Inositol polyphosphate multikinase IPK2 (IPK2), Oryza sativa

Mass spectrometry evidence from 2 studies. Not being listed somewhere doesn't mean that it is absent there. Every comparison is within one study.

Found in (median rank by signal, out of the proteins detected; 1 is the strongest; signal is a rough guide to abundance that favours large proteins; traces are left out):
* seed; #600 of 6000 (1 study)
* leaf; #2000 of 7000 (2 studies, 740 to 3300)

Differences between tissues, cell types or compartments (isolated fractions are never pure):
* seed vs leaf — Oryza sativa — 1.6× higher (n=3)